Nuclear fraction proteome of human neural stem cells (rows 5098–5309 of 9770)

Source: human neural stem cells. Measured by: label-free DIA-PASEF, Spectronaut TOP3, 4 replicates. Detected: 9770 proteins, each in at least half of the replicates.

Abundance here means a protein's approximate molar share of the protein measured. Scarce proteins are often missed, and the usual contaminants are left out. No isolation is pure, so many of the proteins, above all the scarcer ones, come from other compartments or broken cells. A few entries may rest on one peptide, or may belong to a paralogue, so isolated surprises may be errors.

  OSGEP, tRNA N6-adenosine threonylcarbamoyltransferase; 22 ppm, known location: cytoplasm and nucleus
  TMEM98, Transmembrane protein 98; 22 ppm, known location: cell membrane and secreted
  GAMT, Guanidinoacetate N-methyltransferase; 22 ppm
  PIGG, GPI ethanolamine phosphate transferase 2, catalytic subunit; 22 ppm, known location: endoplasmic reticulum
  MGAT2, Alpha-1,6-mannosyl-glycoprotein 2-beta-N-acetylglucosaminyltransferase; 22 ppm, known location: Golgi
  POLK, DNA polymerase kappa; 22 ppm, known location: nucleus
  MRPL33, Large ribosomal subunit protein bL33m; 22 ppm, known location: mitochondrion
  NISCH, Nischarin; 22 ppm, known location: cell membrane and cytoplasm
  ABRAXAS1, BRCA1-A complex subunit Abraxas 1; 22 ppm, known location: nucleus
  MICOS13, MICOS complex subunit MIC13; 22 ppm, known location: mitochondrion
  POLR3D, DNA-directed RNA polymerase III subunit RPC4; 22 ppm, known location: nucleus
  WDR59, GATOR2 complex protein WDR59; 22 ppm, known location: lysosome
  GOSR1, Golgi SNAP receptor complex member 1; 22 ppm, known location: Golgi
  NEK1, Serine/threonine-protein kinase Nek1; 22 ppm, known location: nucleus and cytoplasm
  PDCD7, Programmed cell death protein 7; 22 ppm, known location: nucleus
  SERPINB6, Serpin B6; 22 ppm, known location: cytoplasm
  SKA2, Spindle and kinetochore-associated protein 2; 22 ppm, known location: cytoplasm and cytoskeleton
  SMIM7, Small integral membrane protein 7; 22 ppm, known location: membrane
  SEMA4D, Semaphorin-4D; 22 ppm, known location: cell membrane
  SMDT1, Essential MCU regulator, mitochondrial; 22 ppm, known location: mitochondrion
  FAM136A, Protein FAM136A; 22 ppm
  OSBPL9, Oxysterol-binding protein-related protein 9; 22 ppm, known location: late endosome membrane and Golgi
  AARSD1, Alanyl-tRNA editing protein Aarsd1; 22 ppm, known location: cytoplasm
  NEDD4, E3 ubiquitin-protein ligase NEDD4; 22 ppm, known location: cytoplasm and nucleus
  VEZT, Vezatin; 22 ppm, known location: cell membrane and cell projection
  PLS1, Plastin-1; 22 ppm, known location: cytoplasm and cell projection
  TRERF1, Transcriptional-regulating factor 1; 22 ppm, known location: nucleus
  PTCD1, Pentatricopeptide repeat-containing protein 1, mitochondrial; 22 ppm, known location: mitochondrion
  CINP, Cyclin-dependent kinase 2-interacting protein; 22 ppm, known location: nucleus
  PPP1R13L, RelA-associated inhibitor; 22 ppm, known location: cytoplasm and nucleus
  E2F3, Transcription factor E2F3; 22 ppm, known location: nucleus
  WNT5B, Protein Wnt-5b; 22 ppm, known location: secreted and extracellular space
  PAK3, Serine/threonine-protein kinase PAK 3; 22 ppm, known location: cytoplasm
  TRPS1, Zinc finger transcription factor Trps1; 22 ppm, known location: nucleus
  MAP2K1, Dual specificity mitogen-activated protein kinase kinase 1; 22 ppm, known location: cytoplasm and cytoskeleton
  RSPRY1, RING finger and SPRY domain-containing protein 1; 22 ppm, known location: secreted
  EXD2, Exonuclease 3'-5' domain-containing protein 2; 22 ppm, known location: mitochondrion and nucleus
  HAUS3, HAUS augmin-like complex subunit 3; 22 ppm, known location: cytoplasm and cytoskeleton
  NUAK2, NUAK family SNF1-like kinase 2; 22 ppm
  VPS53, Vacuolar protein sorting-associated protein 53 homolog; 22 ppm, known location: Golgi and endosome membrane
  UNC50, Protein unc-50 homolog; 22 ppm, known location: nucleus and Golgi
  KEAP1, Kelch-like ECH-associated protein 1; 22 ppm, known location: cytoplasm and nucleus
  SLC38A9, Neutral amino acid transporter 9; 22 ppm, known location: lysosome and late endosome membrane
  CNOT2, CCR4-NOT transcription complex subunit 2; 22 ppm, known location: cytoplasm and nucleus
  METTL17, Ribosome assembly protein METTL17, mitochondrial; 22 ppm, known location: mitochondrion
  MELTF, Melanotransferrin; 22 ppm, known location: cell membrane
  TOP3B, DNA topoisomerase 3-beta-1; 22 ppm
  PTRHD1, Putative peptidyl-tRNA hydrolase PTRHD1; 22 ppm
  PARD6B, Partitioning defective 6 homolog beta; 22 ppm, known location: cytoplasm and cell membrane
  NUDT12, NAD-capped RNA hydrolase NUDT12; 22 ppm, known location: cytoplasm and peroxisome
  PDCD2L, Programmed cell death protein 2-like; 22 ppm
  SNX18, Sorting nexin-18; 22 ppm, known location: endomembrane system and endosome membrane
  TRAPPC13, Trafficking protein particle complex subunit 13; 22 ppm
  KLF12, Krueppel-like factor 12; 22 ppm, known location: nucleus
  OXA1L, Mitochondrial inner membrane protein OXA1L; 22 ppm, known location: mitochondrion
  DCTD, Deoxycytidylate deaminase; 22 ppm
  CARHSP1, Calcium-regulated heat-stable protein 1; 22 ppm, known location: cytoplasm and p-body
  SLC2A12, Solute carrier family 2, facilitated glucose transporter member 12; 22 ppm, known location: cell membrane and endomembrane system
  SLC7A6, Y+L amino acid transporter 2; 22 ppm, known location: cell membrane
  GDE1, Glycerophosphodiester phosphodiesterase 1; 22 ppm, known location: cell membrane and cytoplasmic vesicle membrane
  B3GLCT, Beta-1,3-glucosyltransferase; 22 ppm, known location: endoplasmic reticulum
  KSR1, Kinase suppressor of Ras 1; 22 ppm, known location: cytoplasm and membrane
  NCOR2, Nuclear receptor corepressor 2; 22 ppm, known location: nucleus
  PTPRG, Receptor-type tyrosine-protein phosphatase gamma; 22 ppm, known location: membrane
  MRPL3, Large ribosomal subunit protein uL3m; 22 ppm, known location: mitochondrion
  CMTM4, CKLF-like MARVEL transmembrane domain-containing protein 4; 22 ppm, known location: membrane
  IVNS1ABP, Influenza virus NS1A-binding protein; 22 ppm, known location: cytoplasm and cytoskeleton
  UXT, Protein UXT; 22 ppm, known location: cytoplasm and nucleus
  SPART, Spartin; 22 ppm, known location: cytoplasm and midbody
  NDUFV2, NADH dehydrogenase [ubiquinone] flavoprotein 2, mitochondrial; 22 ppm, known location: mitochondrion
  HYPK, Huntingtin-interacting protein K; 22 ppm, known location: nucleus and cytoplasm
  ZCCHC10, Zinc finger CCHC domain-containing protein 10; 22 ppm
  DIPK2A, Divergent protein kinase domain 2A; 22 ppm, known location: cytoplasmic vesicle and copi-coated vesicle
  EFL1, Elongation factor-like GTPase 1; 22 ppm
  IMMP1L, Mitochondrial inner membrane protease subunit 1; 22 ppm, seen in 3 of 4, known location: mitochondrion
  TIAM1, Rho guanine nucleotide exchange factor TIAM1; 22 ppm, known location: cell junction and cell membrane
  PYCR3, Pyrroline-5-carboxylate reductase 3; 22 ppm, known location: cytoplasm
  ADO, 2-aminoethanethiol dioxygenase; 22 ppm
  DCUN1D4, DCN1-like protein 4; 22 ppm, known location: nucleus
  ASIC1, Acid-sensing ion channel 1; 22 ppm, known location: cell membrane and postsynaptic cell membrane
  TINF2, TERF1-interacting nuclear factor 2; 22 ppm, known location: nucleus and chromosome
  CBR3, Carbonyl reductase [NADPH] 3; 22 ppm, seen in 3 of 4, known location: cytoplasm
  TP53, Cellular tumor antigen p53; 22 ppm, known location: cytoplasm and nucleus
  SCMH1, Polycomb protein SCMH1; 22 ppm, known location: nucleus
  SIPA1L2, Signal-induced proliferation-associated 1-like protein 2; 22 ppm
  TUBB4A, Tubulin beta-4A chain; 22 ppm, known location: cytoplasm and cytoskeleton
  SASS6, Spindle assembly abnormal protein 6 homolog; 22 ppm, known location: cytoplasm and cytoskeleton
  ZNF688, Zinc finger protein 688; 22 ppm, seen in 3 of 4, known location: nucleus
  PLEKHG1, Pleckstrin homology domain-containing family G member 1; 22 ppm
  FIZ1, Flt3-interacting zinc finger protein 1; 22 ppm, known location: cytoplasm and nucleus
  CEP55, Centrosomal protein of 55 kDa; 22 ppm, known location: cytoplasm and cytoskeleton
  ARRDC3, Arrestin domain-containing protein 3; 22 ppm, seen in 3 of 4, known location: cytoplasm and cell membrane
  KDELR1, ER lumen protein-retaining receptor 1; 22 ppm, known location: Golgi and cytoplasmic vesicle
  INTS6L, Integrator complex subunit 6-like; 22 ppm
  SS18L1, Calcium-responsive transactivator; 22 ppm, known location: nucleus and chromosome
  ATG5, Autophagy protein 5; 22 ppm, known location: cytoplasm and preautophagosomal structure membrane
  ASRGL1, Isoaspartyl peptidase/L-asparaginase; 22 ppm, known location: cytoplasm
  POFUT2, GDP-fucose protein O-fucosyltransferase 2; 22 ppm, known location: endoplasmic reticulum and Golgi
  CDH4, Cadherin-4; 22 ppm, known location: cell membrane
  GCA, Grancalcin; 22 ppm, known location: cytoplasm and cytoplasmic granule membrane
  ZMYM1, Zinc finger MYM-type protein 1; 22 ppm, known location: nucleus
  POLR3E, DNA-directed RNA polymerase III subunit RPC5; 22 ppm, known location: nucleus
  TRNAU1AP, tRNA selenocysteine 1-associated protein 1; 22 ppm, known location: nucleus and cytoplasm
  KCTD15, BTB/POZ domain-containing protein KCTD15; 22 ppm, known location: nucleus
  LCOR, Ligand-dependent corepressor; 22 ppm, known location: nucleus
  SVIP, Small VCP/p97-interacting protein; 22 ppm, known location: membrane and smooth endoplasmic reticulum membrane
  MRPL44, Large ribosomal subunit protein mL44; 22 ppm, known location: mitochondrion
  ABCC11, ATP-binding cassette sub-family C member 11; 22 ppm, seen in 3 of 4, known location: cell membrane and vacuole
  CTNNAL1, Alpha-catulin; 22 ppm, known location: cytoplasm and cytoskeleton
  PPM1D, Protein phosphatase 1D; 22 ppm, known location: nucleus and cytoplasm
  CCDC174, Coiled-coil domain-containing protein 174; 22 ppm, known location: nucleus
  P3H2, Prolyl 3-hydroxylase 2; 22 ppm, known location: endoplasmic reticulum and sarcoplasmic reticulum
  TMEM65, Transmembrane protein 65; 22 ppm, known location: cell membrane and mitochondrion
  ALG12, Dol-P-Man:Man(7)GlcNAc(2)-PP-Dol alpha-1,6-mannosyltransferase; 22 ppm, known location: endoplasmic reticulum
  BTBD17, BTB/POZ domain-containing protein 17; 22 ppm, known location: secreted
  CENPW, Centromere protein W; 22 ppm, known location: nucleus and chromosome
  OVCA2, Esterase OVCA2; 22 ppm
  PMM2, Phosphomannomutase 2; 21 ppm, known location: cytoplasm
  SPATA33, Spermatogenesis-associated protein 33; 21 ppm, known location: cytoplasm and cytosol
  RPIA, Ribose-5-phosphate isomerase; 21 ppm
  ACAA1, 3-ketoacyl-CoA thiolase, peroxisomal; 21 ppm, known location: peroxisome
  H6PD, GDH/6PGL endoplasmic bifunctional protein; 21 ppm, known location: endoplasmic reticulum
  ENOPH1, Enolase-phosphatase E1; 21 ppm, known location: cytoplasm and nucleus
  ZIC5, Zinc finger protein ZIC 5; 21 ppm, known location: nucleus
  MON2, Protein MON2 homolog; 21 ppm, known location: early endosome membrane
  ICE1, Little elongation complex subunit 1; 21 ppm, known location: nucleus and cajal body
  SPPL2A, Signal peptide peptidase-like 2A; 21 ppm, known location: late endosome membrane and lysosome
  FTSJ1, tRNA (cytidine(32)/guanosine(34)-2'-O)-methyltransferase; 21 ppm, known location: cytoplasm and nucleus
  TACC3, Transforming acidic coiled-coil-containing protein 3; 21 ppm, known location: cytoplasm and cytoskeleton
  RAF1, RAF proto-oncogene serine/threonine-protein kinase; 21 ppm, known location: cytoplasm and cell membrane
  UXS1, UDP-glucuronic acid decarboxylase 1; 21 ppm, known location: Golgi
  KIF18A, Kinesin-like protein KIF18A; 21 ppm, known location: cell projection and ruffle
  IQCB1, IQ calmodulin-binding motif-containing protein 1; 21 ppm, known location: cytoplasm and cytoskeleton
  LRCH3, DISP complex protein LRCH3; 21 ppm, known location: cytoplasm
  FNBP1, Formin-binding protein 1; 21 ppm, known location: cytoplasm and cytoskeleton
  TRMT61B, tRNA (adenine(58)-N(1))-methyltransferase, mitochondrial; 21 ppm, known location: mitochondrion
  IGBP1, Immunoglobulin-binding protein 1; 21 ppm, known location: cytoplasm
  STXBP4, Syntaxin-binding protein 4; 21 ppm, known location: cytoplasm
  HRH4, Histamine H4 receptor; 21 ppm, known location: cell membrane
  PDXP, Chronophin; 21 ppm, known location: cytoplasm and cytosol
  TULP3, Tubby-related protein 3; 21 ppm, known location: nucleus and cell membrane
  UBL5, Ubiquitin-like protein 5; 21 ppm, known location: cytoplasm and nucleus
  MICU1, Calcium uptake protein 1, mitochondrial; 21 ppm, known location: mitochondrion
  TSPAN13, Tetraspanin-13; 21 ppm, known location: membrane
  POM121, Nuclear envelope pore membrane protein POM 121; 21 ppm, known location: nucleus and nuclear pore complex
  DBF4, Protein DBF4 homolog A; 21 ppm, known location: nucleus
  MED11, Mediator of RNA polymerase II transcription subunit 11; 21 ppm, known location: nucleus
  CROT, Peroxisomal carnitine O-octanoyltransferase; 21 ppm, known location: peroxisome
  ANKFY1, Rabankyrin-5; 21 ppm, known location: cytoplasm and endosome membrane
  UQCC3, Ubiquinol-cytochrome-c reductase complex assembly factor 3; 21 ppm, known location: mitochondrion
  CARS2, Probable cysteine--tRNA ligase, mitochondrial; 21 ppm, known location: mitochondrion
  KCTD5, BTB/POZ domain-containing protein KCTD5; 21 ppm, known location: cytoplasm and cytosol
  CASP7, Caspase-7; 21 ppm, known location: cytoplasm and cytosol
  SEC24D, Protein transport protein Sec24D; 21 ppm, known location: cytoplasmic vesicle and copii-coated vesicle membrane
  EXOC6B, Exocyst complex component 6B; 21 ppm
  SWAP70, Switch-associated protein 70; 21 ppm, known location: cytoplasm and cell membrane
  TLE4, Transducin-like enhancer protein 4; 21 ppm, known location: nucleus
  TSSC4, U5 small nuclear ribonucleoprotein TSSC4; 21 ppm, known location: nucleus and cytoplasm
  ZBTB1, Zinc finger and BTB domain-containing protein 1; 21 ppm, known location: nucleus and nucleoplasm
  ECSIT, Evolutionarily conserved signaling intermediate in Toll pathway, mitochondrial; 21 ppm, known location: cytoplasm and nucleus
  MPP1, 55 kDa erythrocyte membrane protein; 21 ppm, known location: cell membrane and cell projection
  TMEM160, Transmembrane protein 160; 21 ppm, known location: mitochondrion
  NF2, Merlin; 21 ppm, known location: cell projection and filopodium membrane
  ARHGAP19, Rho GTPase-activating protein 19; 21 ppm, known location: nucleus
  RAPGEF1, Rap guanine nucleotide exchange factor 1; 21 ppm, known location: early endosome
  FAM210B, Protein FAM210B, mitochondrial; 21 ppm, known location: mitochondrion
  PIK3R4, Phosphoinositide 3-kinase regulatory subunit 4; 21 ppm, known location: late endosome and cytoplasmic vesicle
  SLC20A2, Sodium-dependent phosphate transporter 2; 21 ppm, known location: cell membrane and apical cell membrane
  SIGMAR1, Sigma non-opioid intracellular receptor 1; 21 ppm, known location: nucleus and cytoplasmic vesicle
  BBC3, Bcl-2-binding component 3, isoforms 1/2; 21 ppm, known location: mitochondrion
  ZNF865, Zinc finger protein 865; 21 ppm, known location: nucleus
  TIMM8A, Mitochondrial import inner membrane translocase subunit Tim8 A; 21 ppm, known location: mitochondrion
  PPP4R2, Serine/threonine-protein phosphatase 4 regulatory subunit 2; 21 ppm, known location: cytoplasm and cytoskeleton
  CAMSAP2, Calmodulin-regulated spectrin-associated protein 2; 21 ppm, known location: cytoplasm and cytoskeleton
  RNF213, E3 ubiquitin-protein ligase RNF213; 21 ppm, known location: cytoplasm and cytosol
  GNL1, Guanine nucleotide-binding protein-like 1; 21 ppm
  PROS1, Vitamin K-dependent protein S; 21 ppm, known location: secreted
  TMEM169, Transmembrane protein 169; 21 ppm, known location: membrane
  PPM1A, Protein phosphatase 1A; 21 ppm, known location: nucleus and cytoplasm
  GFRA2, GDNF family receptor alpha-2; 21 ppm, known location: cell membrane
  IFT43, Intraflagellar transport protein 43 homolog; 21 ppm, known location: cytoplasm and cytoskeleton
  RAB22A, Ras-related protein Rab-22A; 21 ppm, known location: endosome membrane and cell membrane
  ARHGAP11A, Rho GTPase-activating protein 11A; 21 ppm, known location: nucleus
  N4BP2, NEDD4-binding protein 2; 21 ppm, known location: cytoplasm
  GARIN5B, Golgi-associated RAB2 interactor protein 5B; 21 ppm
  SPPL2B, Signal peptide peptidase-like 2B; 21 ppm, known location: cell membrane and Golgi
  CDK6, Cyclin-dependent kinase 6; 21 ppm, known location: cytoplasm and nucleus
  FTO, Alpha-ketoglutarate-dependent dioxygenase FTO; 21 ppm, known location: nucleus and cytoplasm
  VPS28, Vacuolar protein sorting-associated protein 28 homolog; 21 ppm, known location: cell membrane and late endosome membrane
  HSD17B11, Estradiol 17-beta-dehydrogenase 11; 21 ppm, known location: endoplasmic reticulum and lipid droplet
  TADA2A, Transcriptional adapter 2-alpha; 21 ppm, known location: nucleus and chromosome
  TBC1D4, TBC1 domain family member 4; 21 ppm, known location: cytoplasm
  PCDHGC3, Protocadherin gamma-C3; 21 ppm, known location: cell membrane
  CEP44, Centrosomal protein of 44 kDa; 21 ppm, known location: cytoplasm and cytoskeleton
  AMOTL2, Angiomotin-like protein 2; 21 ppm, known location: recycling endosome and cytoplasm
  DPF1, Zinc finger protein neuro-d4; 21 ppm, known location: cytoplasm and nucleus
  SAPCD2, Suppressor APC domain-containing protein 2; 21 ppm, known location: cytoplasm and nucleus
  SOS1, Son of sevenless homolog 1; 21 ppm
  NSMAF, Protein FAN; 21 ppm, seen in 3 of 4
  C18orf32, UPF0729 protein C18orf32; 21 ppm, known location: endoplasmic reticulum and lipid droplet
  EPB41L1, Band 4.1-like protein 1; 21 ppm, known location: cytoplasm and cytoskeleton
  TTC5, Tetratricopeptide repeat protein 5; 21 ppm, known location: nucleus and cytoplasm
  PGBD1, PiggyBac transposable element-derived protein 1; 21 ppm
  DVL3, Segment polarity protein dishevelled homolog DVL-3; 21 ppm, known location: cytoplasm
  GTF2A1, Transcription initiation factor IIA subunit 1; 21 ppm, known location: nucleus
  PHF1, PHD finger protein 1; 21 ppm, known location: nucleus and cytoplasm
  RAB34, Ras-related protein Rab-34; 21 ppm, known location: cytoplasm and Golgi
  DUSP3, Dual specificity protein phosphatase 3; 21 ppm, known location: nucleus and cytoplasm
  ZNF649, Zinc finger protein 649; 21 ppm, known location: nucleus
  PANK4, 4'-phosphopantetheine phosphatase; 21 ppm, known location: cytoplasm
  POP5, Ribonuclease P/MRP protein subunit POP5; 21 ppm, known location: nucleus and nucleolus
  FBLN7, Fibulin-7; 21 ppm, known location: secreted and extracellular space